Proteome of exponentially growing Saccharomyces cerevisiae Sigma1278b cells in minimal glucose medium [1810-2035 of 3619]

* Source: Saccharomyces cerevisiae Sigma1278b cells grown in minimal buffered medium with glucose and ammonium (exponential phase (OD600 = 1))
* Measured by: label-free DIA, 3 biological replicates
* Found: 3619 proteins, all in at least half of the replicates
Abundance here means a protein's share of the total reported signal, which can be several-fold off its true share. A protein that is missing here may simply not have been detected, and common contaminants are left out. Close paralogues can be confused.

| Rank | Gene | Protein id | Protein | Abundance (ppm) | Seen in |
| --- | --- | --- | --- | --- | --- |
| 1810 | SFH1 | Q06168 | Chromatin structure-remodeling complex subunit SFH1 | 31 | 3/3 |
| 1811 | NTH1 | P32356 | Cytosolic neutral trehalase | 31 | 3/3 |
| 1812 | FBP1 | P09201 | Fructose-1,6-bisphosphatase | 31 | 3/3 |
| 1813 | POC4 | Q12245 | Proteasome chaperone 4 | 31 | 3/3 |
| 1814 | EUG1 | P32474 | Protein disulfide-isomerase EUG1 | 31 | 3/3 |
| 1815 | DCG1 | P32460 | Protein DCG1 | 31 | 3/3 |
| 1816 | SKG1 | P36169 | Suppressor of lethality of KEX2 GAS1 double null mutant protein 1 | 31 | 3/3 |
| 1817 | FCF2 | Q12035 | rRNA-processing protein FCF2 | 31 | 3/3 |
| 1818 | PAM1 | P37304 | Protein PAM1 | 31 | 3/3 |
| 1819 | RNH202 | Q05635 | Ribonuclease H2 subunit B | 31 | 3/3 |
| 1820 | RAM2 | P29703 | Protein farnesyltransferase/geranylgeranyltransferase type-1 subunit alpha | 31 | 3/3 |
| 1821 | PRO1 | P32264 | Glutamate 5-kinase | 31 | 3/3 |
| 1822 | SSF1/SSF2 | P38789 | Ribosome biogenesis protein SSF1 | 31 | 3/3 |
| 1823 | KAP104 | P38217 | Importin subunit beta-2 | 31 | 3/3 |
| 1824 | YNL194C | P40169 | Uncharacterized plasma membrane protein YNL194C | 31 | 2/3 |
| 1825 | THI80 | P35202 | Thiamine pyrophosphokinase | 31 | 3/3 |
| 1826 | VAM7 | P32912 | Vacuolar morphogenesis protein 7 | 31 | 3/3 |
| 1827 | CLU1 | Q03690 | Clustered mitochondria protein 1 | 31 | 3/3 |
| 1828 | PGM2 | P37012 | Phosphoglucomutase 2 | 31 | 3/3 |
| 1829 | PAL1 | Q05518 | Protein PAL1 | 31 | 3/3 |
| 1830 | NST1 | P53935 | Stress response protein NST1 | 30 | 3/3 |
| 1831 | YET3 | Q07451 | Endoplasmic reticulum transmembrane protein 3 | 30 | 3/3 |
| 1832 | MRPS18 | P42847 | Small ribosomal subunit protein uS11m | 30 | 3/3 |
| 1833 | RPO31 | P04051 | DNA-directed RNA polymerase III subunit RPC1 | 30 | 3/3 |
| 1834 | FUN30 | P31380 | ATP-dependent helicase FUN30 | 30 | 3/3 |
| 1835 | YML096W | Q04489 | Asparagine synthetase domain-containing protein YML096W | 30 | 3/3 |
| 1836 | PLP1 | Q04004 | Phosducin-like protein 1 | 30 | 3/3 |
| 1837 | ISA2 | Q12425 | Iron-sulfur assembly protein 2 | 30 | 3/3 |
| 1838 | LHS1 | P36016 | Heat shock protein 70 homolog LHS1 | 30 | 3/3 |
| 1839 | MRPL38 | P35996 | Large ribosomal subunit protein uL14m | 30 | 3/3 |
| 1840 | ECM4 | P36156 | Glutathione S-transferase omega-like 2 | 30 | 3/3 |
| 1841 | SIL1 | Q08199 | Nucleotide exchange factor SIL1 | 30 | 3/3 |
| 1842 | GRE2 | Q12068 | NADPH-dependent methylglyoxal reductase GRE2 | 30 | 3/3 |
| 1843 | UTP4 | Q06679 | U3 small nucleolar RNA-associated protein 4 | 30 | 3/3 |
| 1844 | HEM4 | P06174 | Uroporphyrinogen-III synthase | 30 | 3/3 |
| 1845 | HSP42 | Q12329 | Heat shock protein 42 | 30 | 3/3 |
| 1846 | MRPL36 | P36531 | Large ribosomal subunit protein bL31m | 30 | 3/3 |
| 1847 | RPO21 | P04050 | DNA-directed RNA polymerase II subunit RPB1 | 30 | 3/3 |
| 1848 | PSP2 | P50109 | Protein PSP2 | 30 | 3/3 |
| 1849 | YMR124W | P39523 | Uncharacterized protein YMR124W | 30 | 3/3 |
| 1850 | SMD3 | P43321 | Small nuclear ribonucleoprotein Sm D3 | 30 | 3/3 |
| 1851 | CMC2 | Q3E7A4 | COX assembly mitochondrial protein 2 | 30 | 3/3 |
| 1852 | PHB2 | P50085 | Prohibitin-2 | 30 | 3/3 |
| 1853 | VTC4 | P47075 | Vacuolar transporter chaperone complex subunit 4 | 30 | 3/3 |
| 1854 | IMH1 | Q06704 | Golgin IMH1 | 30 | 3/3 |
| 1855 | YAE1 | P47118 | Protein YAE1 | 30 | 3/3 |
| 1856 | MCM3 | P24279 | DNA replication licensing factor MCM3 | 30 | 3/3 |
| 1857 | SRP40 | P32583 | Suppressor protein SRP40 | 30 | 3/3 |
| 1858 | ATG3 | P40344 | Autophagy-related protein 3 | 30 | 3/3 |
| 1859 | ATG40 | Q99325 | Autophagy-related protein 40 | 30 | 3/3 |
| 1860 | SPF1 | P39986 | Endoplasmic reticulum transmembrane helix translocase | 30 | 3/3 |
| 1861 | CHS3 | P29465 | Chitin synthase 3 | 30 | 3/3 |
| 1862 | GCR2 | Q01722 | Glycolytic genes transcriptional activator GCR2 | 30 | 3/3 |
| 1863 | DAL3 | P32459 | Ureidoglycolate lyase | 30 | 3/3 |
| 1864 | WSC2 | P53832 | Cell wall integrity and stress response component 2 | 30 | 3/3 |
| 1865 | EMC5 | P40540 | ER membrane protein complex subunit 5 | 30 | 3/3 |
| 1866 | YBR225W | P38321 | Uncharacterized protein YBR225W | 29 | 3/3 |
| 1867 | SIP18 | P50263 | Protein SIP18 | 29 | 2/3 |
| 1868 | YMR196W | Q04336 | Uncharacterized protein YMR196W | 29 | 2/3 |
| 1869 | DSD1 | P53095 | D-serine dehydratase | 29 | 3/3 |
| 1870 | NUP42 | P49686 | Nucleoporin NUP42 | 29 | 3/3 |
| 1871 | MSY1 | P48527 | Tyrosine--tRNA ligase, mitochondrial | 29 | 3/3 |
| 1872 | PHO4 | P07270 | Phosphate system positive regulatory protein PHO4 | 29 | 3/3 |
| 1873 | SMC2 | P38989 | Structural maintenance of chromosomes protein 2 | 29 | 2/3 |
| 1874 | MSF1 | P08425 | Phenylalanine--tRNA ligase, mitochondrial | 29 | 3/3 |
| 1875 | TYR1 | P20049 | Prephenate dehydrogenase [NADP(+)] | 29 | 3/3 |
| 1876 | MED7 | Q08278 | Mediator of RNA polymerase II transcription subunit 7 | 29 | 3/3 |
| 1877 | SHQ1 | P40486 | Protein SHQ1 | 29 | 3/3 |
| 1878 | SHE2 | P36068 | SWI5-dependent HO expression protein 2 | 29 | 3/3 |
| 1879 | BUD27 | P43573 | Bud site selection protein 27 | 29 | 3/3 |
| 1880 | SLA2 | P33338 | Protein SLA2 | 29 | 3/3 |
| 1881 | ENP2 | P48234 | Ribosome biogenesis protein ENP2 | 29 | 3/3 |
| 1882 | VPS30 | Q02948 | Vacuolar protein sorting-associated protein 30 | 29 | 3/3 |
| 1883 | YSF3 | P0C074 | RDS3 complex subunit 10 | 29 | 3/3 |
| 1884 | YOS9 | Q99220 | Protein OS-9 homolog | 29 | 3/3 |
| 1885 | DCD1 | P06773 | Deoxycytidylate deaminase | 29 | 3/3 |
| 1886 | TPS3 | P38426 | Trehalose synthase complex regulatory subunit TPS3 | 29 | 3/3 |
| 1887 | ROK1 | P45818 | ATP-dependent RNA helicase ROK1 | 29 | 3/3 |
| 1888 | TRR2 | P38816 | Thioredoxin reductase 2, mitochondrial | 29 | 3/3 |
| 1889 | NPL4 | P33755 | Nuclear protein localization protein 4 | 29 | 3/3 |
| 1890 | NNR1 | P40165 | NAD(P)H-hydrate epimerase | 29 | 3/3 |
| 1891 | PMT3 | P47190 | Dolichyl-phosphate-mannose--protein mannosyltransferase 3 | 28 | 3/3 |
| 1892 | DBP9 | Q06218 | ATP-dependent RNA helicase DBP9 | 28 | 3/3 |
| 1893 | HNT2 | P49775 | Bis(5'-adenosyl)-triphosphatase | 28 | 3/3 |
| 1894 | RIB2 | Q12362 | Bifunctional protein RIB2 | 28 | 3/3 |
| 1895 | GSY1 | P23337 | Glycogen [starch] synthase isoform 1 | 28 | 2/3 |
| 1896 | TVP18 | Q04767 | Golgi apparatus membrane protein TVP18 | 28 | 3/3 |
| 1897 | MRPL3 | P36516 | Large ribosomal subunit protein mL44 | 28 | 3/3 |
| 1898 | FIP1 | P45976 | Pre-mRNA polyadenylation factor FIP1 | 28 | 3/3 |
| 1899 | GCD6 | P32501 | Translation initiation factor eIF2B subunit epsilon | 28 | 3/3 |
| 1900 | POP6 | P53218 | Ribonucleases P/MRP protein subunit POP6 | 28 | 3/3 |
| 1901 | TPS2 | P31688 | Trehalose-phosphatase | 28 | 3/3 |
| 1902 | YKR070W | P36151 | Mitochondrial hydrolase YKR070W | 28 | 3/3 |
| 1903 | UTP25 | P40498 | U3 small nucleolar RNA-associated protein 25 | 28 | 3/3 |
| 1904 | ZTA1 | P38230 | Probable quinone oxidoreductase | 28 | 3/3 |
| 1905 | RRP17 | Q04031 | Ribosomal RNA-processing protein 17 | 28 | 3/3 |
| 1906 | IVY1 | Q04934 | Protein IVY1 | 28 | 3/3 |
| 1907 | FYV4 | P38783 | Small ribosomal subunit protein mS41 | 28 | 3/3 |
| 1908 | HSP150 | P32478 | Cell wall mannoprotein HSP150 | 28 | 3/3 |
| 1909 | YDR248C | Q03786 | Probable gluconokinase | 28 | 3/3 |
| 1910 | BUD32 | P53323 | EKC/KEOPS complex subunit BUD32 | 28 | 3/3 |
| 1911 | RAX2 | Q12465 | Bud site selection protein RAX2 | 28 | 3/3 |
| 1912 | BMS1 | Q08965 | Ribosome biogenesis protein BMS1 | 28 | 3/3 |
| 1913 | CSM1 | P25651 | Monopolin complex subunit CSM1 | 28 | 3/3 |
| 1914 | VIP1 | Q06685 | Inositol hexakisphosphate and diphosphoinositol-pentakisphosphate kinase | 28 | 3/3 |
| 1915 | KTI11 | Q3E840 | Diphthamide biosynthesis protein 3 | 28 | 3/3 |
| 1916 | IMA1 | P53051 | Oligo-1,6-glucosidase IMA1 | 28 | 3/3 |
| 1917 | FUS3 | P16892 | Mitogen-activated protein kinase FUS3 | 28 | 3/3 |
| 1918 | MSW1 | P04803 | Tryptophan--tRNA ligase, mitochondrial | 27 | 3/3 |
| 1919 | RPL36A | P05745 | Large ribosomal subunit protein eL36A | 27 | 3/3 |
| 1920 | YGP1 | P38616 | Protein YGP1 | 27 | 3/3 |
| 1921 | FAR3 | P46671 | Factor arrest protein 3 | 27 | 3/3 |
| 1922 | HSE1 | P38753 | Class E vacuolar protein-sorting machinery protein HSE1 | 27 | 3/3 |
| 1923 | DBP10 | Q12389 | ATP-dependent RNA helicase DBP10 | 27 | 3/3 |
| 1924 | URH1 | Q04179 | Uridine nucleosidase | 27 | 3/3 |
| 1925 | SRB2 | P34162 | Mediator of RNA polymerase II transcription subunit 20 | 27 | 3/3 |
| 1926 | TAF5 | P38129 | SAGA complex/transcription factor TFIID complex subunit TAF5 | 27 | 3/3 |
| 1927 | PBN1 | P25580 | Protein PBN1 | 27 | 3/3 |
| 1928 | MAD2 | P40958 | Mitotic spindle checkpoint component MAD2 | 27 | 3/3 |
| 1929 | MPS2 | P53159 | Monopolar spindle protein 2 | 27 | 3/3 |
| 1930 | GRH1 | Q04410 | GRASP65 homolog protein 1 | 27 | 3/3 |
| 1931 | NDE1 | P40215 | External NADH-ubiquinone oxidoreductase 1, mitochondrial | 27 | 3/3 |
| 1932 | ODC2 | Q99297 | Mitochondrial 2-oxodicarboxylate carrier 2 | 27 | 3/3 |
| 1933 | PNG1 | Q02890 | Peptide-N(4)-(N-acetyl-beta-glucosaminyl)asparagine amidase | 27 | 3/3 |
| 1934 | PAT1 | P25644 | Deadenylation-dependent mRNA-decapping factor PAT1 | 27 | 3/3 |
| 1935 | BTS1 | Q12051 | Geranylgeranyl pyrophosphate synthase BTS1 | 27 | 3/3 |
| 1936 | COX2 | P00410 | Cytochrome c oxidase subunit 2 | 27 | 3/3 |
| 1937 | SPT4 | P32914 | Transcription elongation factor SPT4 | 27 | 3/3 |
| 1938 | GCR1 | P07261 | Glycolytic genes transcriptional activator GCR1 | 27 | 3/3 |
| 1939 | SHE10 | P53075 | Outer spore wall assembly protein SHE10 | 27 | 3/3 |
| 1940 | SKI6 | P46948 | Exosome complex component SKI6 | 27 | 3/3 |
| 1941 | VAN1 | P23642 | Mannan polymerase I complex VAN1 subunit | 27 | 3/3 |
| 1942 | IES3 | Q12345 | Ino eighty subunit 3 | 27 | 3/3 |
| 1943 | SET2 | P46995 | Histone-lysine N-methyltransferase, H3 lysine-36 specific | 27 | 3/3 |
| 1944 | ATG21 | Q02887 | Autophagy-related protein 21 | 27 | 3/3 |
| 1945 | MRPL40 | P36534 | Large ribosomal subunit protein uL24m | 27 | 3/3 |
| 1946 | MRP21 | P38175 | Small ribosomal subunit protein bS21m | 27 | 3/3 |
| 1947 | YIL067C | P40514 | Uncharacterized protein YIL067C | 27 | 3/3 |
| 1948 | TIM12 | P32830 | Mitochondrial import inner membrane translocase subunit TIM12 | 27 | 3/3 |
| 1949 | UNG1 | P12887 | Uracil-DNA glycosylase | 27 | 3/3 |
| 1950 | FKS1/GSC2 | P38631 | 1,3-beta-glucan synthase component FKS1 | 27 | 3/3 |
| 1951 | ARA2 | Q04212 | D-arabinose 1-dehydrogenase | 27 | 3/3 |
| 1952 | SBH1 | P52870 | Protein transport protein SBH1 | 27 | 3/3 |
| 1953 | RCL1 | Q08096 | rRNA processing protein RCL1 | 27 | 3/3 |
| 1954 | SLM4 | P38247 | Protein SLM4 | 27 | 3/3 |
| 1955 | PDE2 | P06776 | 3',5'-cyclic-nucleotide phosphodiesterase 2 | 27 | 3/3 |
| 1956 | FLC1 | Q08967 | Flavin carrier protein 1 | 27 | 3/3 |
| 1957 | ERV25 | P54837 | Endoplasmic reticulum vesicle protein 25 | 27 | 3/3 |
| 1958 | MRN1 | Q08925 | RNA-binding protein MRN1 | 27 | 3/3 |
| 1959 | CDC36 | P06100 | General negative regulator of transcription subunit 2 | 27 | 3/3 |
| 1960 | SWC5 | P38326 | SWR1-complex protein 5 | 27 | 3/3 |
| 1961 | SBH2 | P52871 | Protein transport protein SBH2 | 27 | 3/3 |
| 1962 | YJU3 | P28321 | Monoglyceride lipase | 27 | 3/3 |
| 1963 | MAD1 | P40957 | Spindle assembly checkpoint component MAD1 | 27 | 3/3 |
| 1964 | TMC1 | Q08422 | AN1-type zinc finger protein TMC1 | 27 | 3/3 |
| 1965 | YGL117W | P53133 | Uncharacterized protein YGL117W | 26 | 3/3 |
| 1966 | IWR1 | Q07532 | RNA polymerase II nuclear localization protein IWR1 | 26 | 3/3 |
| 1967 | YIP3 | P53633 | Prenylated Rab acceptor 1 | 26 | 3/3 |
| 1968 | YDR415C | Q04033 | Probable aminopeptidase YDR415C | 26 | 3/3 |
| 1969 | OPY1 | P38271 | Pleckstrin homology domain protein OPY1 | 26 | 3/3 |
| 1970 | SAN1 | P22470 | Protein SAN1 | 26 | 3/3 |
| 1971 | AIM36 | Q03798 | Altered inheritance of mitochondria protein 36, mitochondrial | 26 | 3/3 |
| 1972 | RPL22B | P56628 | Large ribosomal subunit protein eL22B | 26 | 3/3 |
| 1973 | SYF2 | P53277 | Pre-mRNA-splicing factor SYF2 | 26 | 3/3 |
| 1974 | MXR2 | P25566 | Peptide methionine sulfoxide reductase 2 | 26 | 3/3 |
| 1975 | SPS19 | P32573 | Peroxisomal 2,4-dienoyl-CoA reductase SPS19 [(3E)-enoyl-CoA-producing] | 26 | 3/3 |
| 1976 | DPH2 | P32461 | 2-(3-amino-3-carboxypropyl)histidine synthase subunit 2 | 26 | 3/3 |
| 1977 | RTT107 | P38850 | Regulator of Ty1 transposition protein 107 | 26 | 3/3 |
| 1978 | SHY1 | P53266 | Cytochrome oxidase assembly protein SHY1 | 26 | 3/3 |
| 1979 | TSR3 | Q12094 | 18S rRNA aminocarboxypropyltransferase | 26 | 3/3 |
| 1980 | DAL2 | P25335 | Allantoicase | 26 | 3/3 |
| 1981 | UGA2 | P38067 | Succinate-semialdehyde dehydrogenase [NADP(+)] | 26 | 3/3 |
| 1982 | DCP2 | P53550 | m7GpppN-mRNA hydrolase | 26 | 3/3 |
| 1983 | PHO91 | P27514 | Low-affinity phosphate transporter PHO91 | 26 | 3/3 |
| 1984 | RAF1 | Q06891 | Trans-acting factor D | 26 | 3/3 |
| 1985 | ADD37 | Q03233 | Alpha1-proteinase inhibitor-degradation deficient protein 37 | 26 | 3/3 |
| 1986 | BUD6 | P41697 | Bud site selection protein 6 | 26 | 3/3 |
| 1987 | MSL1 | P40567 | U2 small nuclear ribonucleoprotein B'' | 26 | 3/3 |
| 1988 | ATP12 | P22135 | Protein ATP12, mitochondrial | 26 | 3/3 |
| 1989 | ECM10 | P39987 | Heat shock protein SSC3, mitochondrial | 26 | 3/3 |
| 1990 | RAD51 | P25454 | DNA repair protein RAD51 | 26 | 3/3 |
| 1991 | SUS1 | Q6WNK7 | SAGA complex subunit SUS1 | 26 | 3/3 |
| 1992 | SGF29 | P25554 | SAGA complex subunit SGF29 | 26 | 3/3 |
| 1993 | CTO1 | P25616 | Cold tolerance protein 1 | 26 | 3/3 |
| 1994 | YHR127W | P38833 | Uncharacterized protein YHR127W | 26 | 3/3 |
| 1995 | SSU72 | P53538 | RNA polymerase II subunit A C-terminal domain phosphatase SSU72 | 26 | 3/3 |
| 1996 | NUT2 | Q06213 | Mediator of RNA polymerase II transcription subunit 10 | 26 | 3/3 |
| 1997 | TRM2 | P33753 | tRNA (uracil(54)-C(5))-methyltransferase | 26 | 3/3 |
| 1998 | AGX1 | P43567 | Alanine--glyoxylate aminotransferase 1 | 26 | 3/3 |
| 1999 | RHB1 | P25378 | GTP-binding protein RHB1 | 25 | 3/3 |
| 2000 | PBP4 | Q07362 | Protein PBP4 | 25 | 3/3 |
| 2001 | STE20 | Q03497 | Serine/threonine-protein kinase STE20 | 25 | 3/3 |
| 2002 | VPS72 | Q03388 | Vacuolar protein sorting-associated protein 72 | 25 | 3/3 |
| 2003 | HUB1 | Q6Q546 | Ubiquitin-like modifier HUB1 | 25 | 3/3 |
| 2004 | NAF1 | P53919 | H/ACA ribonucleoprotein complex non-core subunit NAF1 | 25 | 3/3 |
| 2005 | VRP1 | P37370 | Verprolin | 25 | 3/3 |
| 2006 | GZF3 | P42944 | Protein GZF3 | 25 | 3/3 |
| 2007 | AFG2 | P32794 | ATPase family gene 2 protein | 25 | 3/3 |
| 2008 | FAA4 | P47912 | Long-chain-fatty-acid--CoA ligase 4 | 25 | 3/3 |
| 2009 | DPB3 | P27344 | DNA polymerase epsilon subunit C | 25 | 3/3 |
| 2010 | SEC66 | P33754 | Translocation protein SEC66 | 25 | 3/3 |
| 2011 | RRP40 | Q08285 | Exosome complex component RRP40 | 25 | 3/3 |
| 2012 | ARE1 | P25628 | Sterol O-acyltransferase 1 | 25 | 3/3 |
| 2013 | YGL108C | P53139 | Uncharacterized protein YGL108C | 25 | 3/3 |
| 2014 | SPC24 | Q04477 | Kinetochore protein SPC24 | 25 | 3/3 |
| 2015 | YAK1 | P14680 | Dual specificity protein kinase YAK1 | 25 | 3/3 |
| 2016 | YKR018C | P36114 | IML2-like protein YKR018C | 25 | 3/3 |
| 2017 | RPA135 | P22138 | DNA-directed RNA polymerase I subunit RPA135 | 25 | 3/3 |
| 2018 | MPM1 | P40364 | Mitochondrial peculiar membrane protein 1 | 25 | 3/3 |
| 2019 | RSN1 | Q03516 | Uncharacterized protein RSN1 | 25 | 3/3 |
| 2020 | MLC2 | Q06580 | Myosin light chain 2 | 25 | 3/3 |
| 2021 | MRPL28 | P36527 | Large ribosomal subunit protein mL40 | 25 | 3/3 |
| 2022 | RRP46 | P53256 | Exosome complex component RRP46 | 25 | 3/3 |
| 2023 | KRE2 | P27809 | Glycolipid 2-alpha-mannosyltransferase | 25 | 3/3 |
| 2024 | SCH9 | P11792 | Serine/threonine-protein kinase SCH9 | 25 | 3/3 |
| 2025 | POS5 | Q06892 | NADH kinase POS5, mitochondrial | 25 | 3/3 |
| 2026 | RFC2 | P40348 | Replication factor C subunit 2 | 25 | 3/3 |
| 2027 | RNH70 | P53331 | RNA exonuclease 1 | 25 | 3/3 |
| 2028 | GEP4 | P38812 | Phosphatidylglycerophosphatase GEP4, mitochondrial | 25 | 3/3 |
| 2029 | DCS2 | Q12123 | Inactive diphosphatase DCS2 | 25 | 3/3 |
| 2030 | TAF4 | P50105 | Transcription initiation factor TFIID subunit 4 | 25 | 3/3 |
| 2031 | ASK10 | P48361 | Activator of SKN7 protein 10 | 25 | 3/3 |
| 2032 | PXL1 | P36166 | Paxillin-like protein 1 | 25 | 3/3 |
| 2033 | CAC2 | Q04199 | Chromatin assembly factor 1 subunit B | 25 | 3/3 |
| 2034 | FAR8 | Q05040 | Factor arrest protein 8 | 25 | 3/3 |
| 2035 | RPC25 | P35718 | DNA-directed RNA polymerase III subunit RPC8 | 25 | 3/3 |